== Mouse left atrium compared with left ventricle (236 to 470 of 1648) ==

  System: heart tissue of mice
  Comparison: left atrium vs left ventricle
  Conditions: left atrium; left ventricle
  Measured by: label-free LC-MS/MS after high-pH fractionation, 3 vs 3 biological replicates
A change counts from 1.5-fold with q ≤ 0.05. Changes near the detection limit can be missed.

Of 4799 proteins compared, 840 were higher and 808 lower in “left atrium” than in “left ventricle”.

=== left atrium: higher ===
Gene	Protein id	Protein	Fold	Consistent replicates
Ptgs1	P22437	Prostaglandin G/H synthase 1	4.8x	3/3
Chrm2	Q9ERZ4	Muscarinic acetylcholine receptor M2	4.8x	3/3
Nefm	ENSMUSP00000022638	neurofilament, medium polypeptide	4.7x	3/3
Ubxn8	ENSMUSP00000092992	UBX domain protein 8	4.7x	2/2
Ssr4	Q62186	Translocon-associated protein subunit delta	4.6x	3/3
Col1a2	Q01149	Collagen alpha-2(I) chain	4.6x	3/3
Tnpo3	Q6P2B1	Transportin-3	4.5x	3/3
Macroh2a1	Q9QZQ8	Core histone macro-H2A.1	4.5x	3/3
Rmnd1	Q8CI78	Required for meiotic nuclear division protein 1 homolog	4.4x	3/3
Prelp	Q9JK53	Prolargin	4.4x	3/3
Aspn	Q99MQ4	Asporin	4.4x	3/3
Cers4	Q9D6J1	Ceramide synthase 4	4.4x	3/3
Tmed9	Q99KF1	Transmembrane emp24 domain-containing protein 9	4.3x	3/3
Anpep	P97449	Aminopeptidase N	4.3x	3/3
Gnb5	P62881	Guanine nucleotide-binding protein subunit beta-5	4.3x	3/3
Stat5b	P42232	Signal transducer and activator of transcription 5B	4.3x	3/3
Reck	Q9Z0J1	Reversion-inducing cysteine-rich protein with Kazal motifs	4.3x	3/3
Epha4	Q03137	Ephrin type-A receptor 4	4.3x	3/3
Fkbp7	O54998	Peptidyl-prolyl cis-trans isomerase FKBP7	4.3x	3/3
Lmod2	Q3UHZ5	Leiomodin-2	4.3x	3/3
Htra1	Q9R118	Serine protease HTRA1	4.2x	3/3
Casp6	O08738	Caspase-6	4.2x	3/3
Ano10	Q8BH79	Anoctamin-10	4.2x	3/3
Rab2a	P53994	Ras-related protein Rab-2A	4.1x	3/3
Psip1	Q99JF8	PC4 and SFRS1-interacting protein	4.1x	3/3
Tm9sf3	ENSMUSP00000025989	transmembrane 9 superfamily member 3	4.1x	3/3
Spryd7	Q3TFQ1	SPRY domain-containing protein 7	4.1x	3/3
Ggh	Q9Z0L8	Gamma-glutamyl hydrolase	4x	2/2
Arf1/Arf3	P84078	ADP-ribosylation factor 1	4x	3/3
Postn	Q62009	Periostin	4x	3/3
Myoz2	Q9JJW5	Myozenin-2	3.9x	3/3
Slc25a1	Q8JZU2	Tricarboxylate transport protein, mitochondrial	3.9x	3/3
Fasn	P19096	Fatty acid synthase	3.9x	3/3
Zbtb20	Q8K0L9	Zinc finger and BTB domain-containing protein 20	3.9x	3/3
Lsm8	Q6ZWM4	U6 snRNA-associated Sm-like protein LSm8	3.9x	3/3
Myo1c	Q9WTI7	Unconventional myosin-Ic	3.8x	3/3
Vps26a	P40336	Vacuolar protein sorting-associated protein 26A	3.8x	3/3
Phkb	Q7TSH2	Phosphorylase b kinase regulatory subunit beta	3.8x	3/3
Atp6v0a1	Q9Z1G4	V-type proton ATPase 116 kDa subunit a 1	3.8x	3/3
Agt	ENSMUSP00000066488	angiotensinogen (serpin peptidase inhibitor, clade A, member 8)	3.8x	3/3
Dhx9	ENSMUSP00000038135	DEAH (Asp-Glu-Ala-His) box polypeptide 9	3.7x	3/3
Krt8	P11679	Keratin, type II cytoskeletal 8	3.7x	3/3
Mon2	Q80TL7	Protein MON2 homolog	3.7x	3/3
Ddost	O54734	Dolichyl-diphosphooligosaccharide--protein glycosyltransferase 48 kDa subunit	3.7x	3/3
Dsc2	P55292	Desmocollin-2	3.7x	3/3
Synpo2	ENSMUSP00000102034	synaptopodin 2	3.7x	3/3
Cryl1	Q99KP3	Lambda-crystallin homolog	3.6x	3/3
Zc3hav1	Q3UPF5	Zinc finger CCCH-type antiviral protein 1	3.6x	3/3
Col6a3	ENSMUSP00000057131	collagen, type VI, alpha 3	3.6x	3/3
Prpsap2	Q8R574	Phosphoribosyl pyrophosphate synthase-associated protein 2	3.6x	3/3
Brox	Q8K2Q7	BRO1 domain-containing protein BROX	3.6x	3/3
Ugdh	O70475	UDP-glucose 6-dehydrogenase	3.6x	3/3
Epb42	P49222	Protein 4.2	3.6x	3/3
Gstt1	Q64471	Glutathione S-transferase theta-1	3.6x	3/3
Ergic1	Q9DC16	Endoplasmic reticulum-Golgi intermediate compartment protein 1	3.5x	3/3
Cltc	Q68FD5	Clathrin heavy chain 1	3.5x	3/3
Cab39	Q06138	Calcium-binding protein 39	3.5x	3/3
Aldh1l2	Q8K009	Mitochondrial 10-formyltetrahydrofolate dehydrogenase	3.5x	3/3
Dmtn	Q9WV69	Dematin	3.5x	3/3
Elp1	Q7TT37	Elongator complex protein 1	3.5x	3/3
Slc12a4	Q9JIS8	Solute carrier family 12 member 4	3.4x	3/3
Rab3a	P63011	Ras-related protein Rab-3A	3.4x	3/3
Tbc1d8b	A3KGB4	TBC1 domain family member 8B	3.4x	3/3
Parva	Q9EPC1	Alpha-parvin	3.4x	3/3
Tmem143	ENSMUSP00000070405	transmembrane protein 143	3.4x	3/3
Myh10	Q61879	Myosin-10	3.4x	3/3
Arf5	P84084	ADP-ribosylation factor 5	3.3x	3/3
Cog4	Q8R1U1	Conserved oligomeric Golgi complex subunit 4	3.3x	3/3
Abr	Q5SSL4	Active breakpoint cluster region-related protein	3.3x	3/3
Dsg2	O55111	Desmoglein-2	3.3x	3/3
Pon1	P52430	Serum paraoxonase/arylesterase 1	3.3x	3/3
Tmem205	ENSMUSP00000137301	transmembrane protein 205	3.3x	3/3
Mlec	Q6ZQI3	Malectin	3.3x	3/3
Mup20	Q5FW60	Major urinary protein 20	3.3x	3/3
C8g	Q8VCG4	Complement component C8 gamma chain	3.3x	3/3
Ckap4	Q8BMK4	Cytoskeleton-associated protein 4	3.3x	3/3
Ssr1	Q9CY50	Translocon-associated protein subunit alpha	3.2x	3/3
Cog3	ENSMUSP00000045016	component of oligomeric golgi complex 3	3.2x	3/3
Trappc3	O55013	Trafficking protein particle complex subunit 3	3.2x	3/3
Alox5	P48999	Polyunsaturated fatty acid 5-lipoxygenase	3.2x	3/3
Zmpste24	Q80W54	CAAX prenyl protease 1 homolog	3.2x	3/3
Sf3b3	Q921M3	Splicing factor 3B subunit 3	3.2x	3/3
Fgl2	P12804	Fibroleukin	3.2x	3/3
Ddb1	Q3U1J4	DNA damage-binding protein 1	3.2x	3/3
Ube2l6	Q9QZU9	Ubiquitin/ISG15-conjugating enzyme E2 L6	3.2x	3/3
Selenom	Q8VHC3	Selenoprotein M	3.2x	3/3
Vps35	Q9EQH3	Vacuolar protein sorting-associated protein 35	3.2x	3/3
Nudt4	Q8R2U6	Diphosphoinositol polyphosphate phosphohydrolase 2	3.1x	3/3
Pgm5	Q8BZF8	Phosphoglucomutase-like protein 5	3.1x	3/3
Amy1	P00687	Alpha-amylase 1	3.1x	3/3
Plcl1	Q3USB7	Inactive phospholipase C-like protein 1	3.1x	3/3
Ubr2	Q6WKZ8	E3 ubiquitin-protein ligase UBR2	3.1x	3/3
Gfpt2	Q9Z2Z9	Glutamine--fructose-6-phosphate aminotransferase [isomerizing] 2	3.1x	3/3
Ncstn	P57716	Nicastrin	3.1x	3/3
Gna13	P27601	Guanine nucleotide-binding protein subunit alpha-13	3.1x	3/3
Pip4k2c	Q91XU3	Phosphatidylinositol 5-phosphate 4-kinase type-2 gamma	3.1x	3/3
Commd7	Q8BG94	COMM domain-containing protein 7	3.1x	3/3
Cav1	P49817	Caveolin-1	3.1x	3/3
Crlf3	Q9Z2L7	Cytokine receptor-like factor 3	3.1x	3/3
Ephx1	Q9D379	Epoxide hydrolase 1	3.1x	3/3
Tmod3	Q9JHJ0	Tropomodulin-3	3.1x	3/3
Ank1	ENSMUSP00000113571	ankyrin 1, erythroid	3.1x	3/3
Mgst1	Q91VS7	Microsomal glutathione S-transferase 1	3.1x	3/3
Eif4a2	P10630	Eukaryotic initiation factor 4A-II	3.1x	3/3
Hsd17b12	O70503	Very-long-chain 3-oxoacyl-CoA reductase	3.1x	3/3
Card19	Q9D1I2	Caspase recruitment domain-containing protein 19	3x	3/3
Psmd8	Q9CX56	26S proteasome non-ATPase regulatory subunit 8	3x	3/3
Fry	E9Q8I9	Protein furry homolog	3x	3/3
Pawr	Q925B0	PRKC apoptosis WT1 regulator protein	3x	3/3
Eps8	Q08509	Epidermal growth factor receptor kinase substrate 8	3x	3/3
Gpx3	P46412	Glutathione peroxidase 3	3x	3/3
Carm1	Q9WVG6	Histone-arginine methyltransferase CARM1	3x	3/3
Spcs2	Q9CYN2	Signal peptidase complex subunit 2	3x	3/3
Drg2	Q9QXB9	Developmentally-regulated GTP-binding protein 2	3x	3/3
Itgb4	A2A863	Integrin beta-4	3x	3/3
Actn2	Q9JI91	Alpha-actinin-2	2.9x	3/3
Fmo2	Q8K2I3	Dimethylaniline monooxygenase [N-oxide-forming] 2	2.9x	3/3

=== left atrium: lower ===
Gene	Accession	Protein	Fold	Consistent replicates
Ckmt2	Q6P8J7	Creatine kinase S-type, mitochondrial	3.4x	3/3
Adhfe1	Q8R0N6	Hydroxyacid-oxoacid transhydrogenase, mitochondrial	3.4x	3/3
Etfdh	Q921G7	Electron transfer flavoprotein-ubiquinone oxidoreductase, mitochondrial	3.3x	3/3
Bola3	Q8CEI1	BolA-like protein 3	3.3x	3/3
Nmnat3	Q99JR6	Nicotinamide/nicotinic acid mononucleotide adenylyltransferase 3	3.3x	3/3
Nucks1	Q80XU3	Nuclear ubiquitous casein and cyclin-dependent kinase substrate 1	3.3x	3/3
Ndufaf6	A2AIL4	NADH dehydrogenase (ubiquinone) complex I, assembly factor 6	3.3x	3/3
Vwa8	Q8CC88	von Willebrand factor A domain-containing protein 8	3.3x	3/3
Eci1	ENSMUSP00000024946	enoyl-Coenzyme A delta isomerase 1	3.3x	3/3
Macrod1	Q922B1	ADP-ribose glycohydrolase MACROD1	3.3x	3/3
Acads	Q07417	Short-chain specific acyl-CoA dehydrogenase, mitochondrial	3.3x	3/3
Plpbp	Q9Z2Y8	Pyridoxal phosphate homeostasis protein	3.2x	3/3
Marchf5	Q3KNM2	E3 ubiquitin-protein ligase MARCHF5	3.2x	2/2
Tnfaip8	ENSMUSP00000119041	tumor necrosis factor, alpha-induced protein 8	3.2x	3/3
Mrps18c	Q8R2L5	Small ribosomal subunit protein bS18m	3.2x	3/3
Eef1akmt1	ENSMUSP00000022518	N-6 adenine-specific DNA methyltransferase 2 (putative)	3.2x	3/3
Bcat2	O35855	Branched-chain-amino-acid aminotransferase, mitochondrial	3.2x	3/3
Micos13	Q8R404	MICOS complex subunit MIC13	3.2x	3/3
Ndufab1	Q9CR21	Acyl carrier protein, mitochondrial	3.2x	3/3
Coq10a	ENSMUSP00000036213	coenzyme Q10 homolog A (yeast)	3.2x	3/3
Mrrf	Q9D6S7	Ribosome-recycling factor, mitochondrial	3.2x	3/3
Dnajc19	ENSMUSP00000011029	DnaJ (Hsp40) homolog, subfamily C, member 19	3.2x	3/3
Ndufaf2	Q59J78	NADH dehydrogenase [ubiquinone] 1 alpha subcomplex assembly factor 2	3.1x	3/3
Dbt	P53395	Lipoamide acyltransferase component of branched-chain alpha-keto acid dehydrogenase complex, mitochondrial	3.1x	3/3
Hadhb	Q99JY0	Trifunctional enzyme subunit beta, mitochondrial	3.1x	3/3
Mrpl32	ENSMUSP00000015816	mitochondrial ribosomal protein L32	3.1x	3/3
Myh15	ENSMUSP00000127539	myosin, heavy chain 15	3.1x	2/2
Cbr4	Q91VT4	3-oxoacyl-[acyl-carrier-protein] reductase	3.1x	3/3
Glul	P15105	Glutamine synthetase	3.1x	3/3
Fabp3	P11404	Fatty acid-binding protein, heart	3x	3/3
Echdc2	Q3TLP5	Enoyl-CoA hydratase domain-containing protein 2, mitochondrial	3x	3/3
Etfrf1	Q91V16	Electron transfer flavoprotein regulatory factor 1	3x	3/3
Impa2	Q91UZ5	Inositol monophosphatase 2	3x	3/3
Trim16	ENSMUSP00000055542	tripartite motif-containing 16	3x	3/3
Rpl21	O09167	Large ribosomal subunit protein eL21	3x	3/3
Dnlz	Q9D113	DNL-type zinc finger protein	3x	3/3
Acadm	P45952	Medium-chain specific acyl-CoA dehydrogenase, mitochondrial	3x	3/3
Fahd1	Q8R0F8	Oxaloacetate tautomerase FAHD1, mitochondrial	3x	3/3
Nampt	Q99KQ4	Nicotinamide phosphoribosyltransferase	3x	3/3
Ephx2	P34914	Bifunctional epoxide hydrolase 2	3x	3/3
Fhl2	O70433	Four and a half LIM domains protein 2	3x	3/3
Mt2	P02798	Metallothionein-2	2.9x	3/3
Ppa2	Q91VM9	Inorganic pyrophosphatase 2, mitochondrial	2.9x	3/3
Atp1a2	Q6PIE5	Sodium/potassium-transporting ATPase subunit alpha-2	2.9x	3/3
Cebpzos	Q8BTE5	Protein CEBPZOS	2.9x	3/3
Fmc1	Q9CR13	Protein FMC1 homolog	2.9x	3/3
Gtf2f2	Q8R0A0	General transcription factor IIF subunit 2	2.9x	3/3
Acox1	Q9R0H0	Peroxisomal acyl-coenzyme A oxidase 1	2.9x	3/3
Trmt112	Q9DCG9	Multifunctional methyltransferase subunit TRM112-like protein	2.9x	3/3
Srr	Q9QZX7	Serine racemase	2.9x	2/2
Plxnd1	Q3UH93	Plexin-D1	2.9x	2/2
Mmaa	Q8C7H1	Methylmalonic aciduria type A homolog, mitochondrial	2.9x	3/3
Tango2	P54797	Transport and Golgi organization 2 homolog	2.9x	3/3
Gcsh	Q91WK5	Glycine cleavage system H protein, mitochondrial	2.9x	2/2
Dnaja3	Q99M87	DnaJ homolog subfamily A member 3, mitochondrial	2.9x	3/3
Hsdl2	Q2TPA8	Hydroxysteroid dehydrogenase-like protein 2	2.8x	3/3
Fah	P35505	Fumarylacetoacetase	2.8x	3/3
Clpp	O88696	ATP-dependent Clp protease proteolytic subunit, mitochondrial	2.8x	3/3
Mgll	O35678	Monoglyceride lipase	2.8x	3/3
Gatd3	Q9D172	Glutamine amidotransferase-like class 1 domain-containing protein 3, mitochondrial	2.8x	3/3
Coa7	Q921H9	Cytochrome c oxidase assembly factor 7	2.8x	3/3
Ak2	Q9WTP6	Adenylate kinase 2, mitochondrial	2.8x	3/3
Mrpl57	Q9CQF8	Large ribosomal subunit protein mL63	2.8x	3/3
Mrps10	ENSMUSP00000113343	mitochondrial ribosomal protein S10	2.8x	3/3
Slirp	Q9D8T7	SRA stem-loop-interacting RNA-binding protein, mitochondrial	2.8x	3/3
Isoc2a	P85094	Isochorismatase domain-containing protein 2A	2.8x	3/3
Ak3	Q9WTP7	GTP:AMP phosphotransferase AK3, mitochondrial	2.8x	3/3
Mcee	Q9D1I5	Methylmalonyl-CoA epimerase, mitochondrial	2.8x	3/3
Nudt7	Q99P30	Peroxisomal coenzyme A diphosphatase NUDT7	2.7x	3/3
Oxct1	Q9D0K2	Succinyl-CoA:3-ketoacid coenzyme A transferase 1, mitochondrial	2.7x	3/3
Amacr	O09174	Alpha-methylacyl-CoA racemase	2.7x	3/3
Hmgb2	P30681	High mobility group protein B2	2.7x	3/3
Mrps21	P58059	Small ribosomal subunit protein bS21m	2.7x	3/3
Coq3	Q8BMS4	Ubiquinone biosynthesis O-methyltransferase, mitochondrial	2.7x	3/3
Atp5mg	Q9CPQ8	ATP synthase F(0) complex subunit g, mitochondrial	2.7x	3/3
Crat	P47934	Carnitine O-acetyltransferase	2.7x	3/3
Tigar	Q8BZA9	Fructose-2,6-bisphosphatase TIGAR	2.7x	3/3
Retsat	Q64FW2	All-trans-retinol 13,14-reductase	2.7x	2/2
Trip10	Q8CJ53	Cdc42-interacting protein 4	2.7x	3/3
Pdha1	P35486	Pyruvate dehydrogenase E1 component subunit alpha, somatic form, mitochondrial	2.7x	3/3
Echs1	Q8BH95	Enoyl-CoA hydratase, mitochondrial	2.7x	3/3
Pecr	Q99MZ7	Peroxisomal trans-2-enoyl-CoA reductase	2.7x	3/3
Serhl	Q9EPB5	Serine hydrolase-like protein	2.7x	3/3
Hsd17b4	P51660	Peroxisomal multifunctional enzyme type 2	2.7x	3/3
Cyth1	Q9QX11	Cytohesin-1	2.7x	3/3
Stradb	Q8K4T3	STE20-related kinase adapter protein beta	2.6x	3/3
Tcea3	P23881	Transcription elongation factor A protein 3	2.6x	2/2
Lclat1	Q3UN02	Lysocardiolipin acyltransferase 1	2.6x	3/3
Hspe1	Q64433	10 kDa heat shock protein, mitochondrial	2.6x	3/3
Afg3l2	Q8JZQ2	Mitochondrial inner membrane m-AAA protease component AFG3L2	2.6x	3/3
Sdhaf2	Q8C6I2	Succinate dehydrogenase assembly factor 2, mitochondrial	2.6x	3/3
Numb	Q9QZS3	Protein numb homolog	2.6x	3/3
Atad3a	Q925I1	ATPase family AAA domain-containing protein 3A	2.6x	3/3
Hibadh	Q99L13	3-hydroxyisobutyrate dehydrogenase, mitochondrial	2.6x	3/3
Prkar2a	ENSMUSP00000035220	protein kinase, cAMP dependent regulatory, type II alpha	2.6x	3/3
Lypla1	P97823	Acyl-protein thioesterase 1	2.6x	3/3
ENSMUSG00000019797	ENSMUSP00000019932	RIKEN cDNA 1700021F05 gene	2.6x	3/3
Chmp2a	Q9DB34	Charged multivesicular body protein 2a	2.6x	3/3
Lipt1	Q8VCM4	Lipoyl amidotransferase LIPT1, mitochondrial	2.6x	3/3
Aldh6a1	Q9EQ20	Methylmalonate-semialdehyde/malonate-semialdehyde dehydrogenase [acylating], mitochondrial	2.6x	3/3
Msra	Q9D6Y7	Mitochondrial peptide methionine sulfoxide reductase	2.6x	3/3
Mb	P04247	Myoglobin	2.6x	3/3
Hsd17b8	P50171	(3R)-3-hydroxyacyl-CoA dehydrogenase	2.6x	3/3
Mccc2	Q3ULD5	Methylcrotonoyl-CoA carboxylase beta chain, mitochondrial	2.6x	3/3
Mtrf1	Q8K126	Peptide chain release factor 1, mitochondrial	2.6x	2/2
Csrp3	P50462	Cysteine and glycine-rich protein 3	2.6x	3/3
Grpel1	Q99LP6	GrpE protein homolog 1, mitochondrial	2.6x	3/3
Gyg	ENSMUSP00000114019	glycogenin	2.6x	3/3
Rpl37	Q9D823	Large ribosomal subunit protein eL37	2.6x	3/3
Decr1	Q9CQ62	2,4-dienoyl-CoA reductase [(3E)-enoyl-CoA-producing], mitochondrial	2.6x	3/3
Mrm2	Q9CPY0	rRNA methyltransferase 2, mitochondrial	2.6x	3/3
Ckm	ENSMUSP00000003643	creatine kinase, muscle	2.6x	3/3
Aldh5a1	Q8BWF0	Succinate-semialdehyde dehydrogenase, mitochondrial	2.6x	3/3
Rpl36	P47964	Large ribosomal subunit protein eL36	2.6x	3/3
Kctd12b	ENSMUSP00000108191	potassium channel tetramerisation domain containing 12b	2.5x	2/2
Pam16	Q9CQV1	Mitochondrial import inner membrane translocase subunit TIM16	2.5x	3/3
Timm10	P62073	Mitochondrial import inner membrane translocase subunit Tim10	2.5x	3/3
Mrpl22	Q8BU88	Large ribosomal subunit protein uL22m	2.5x	3/3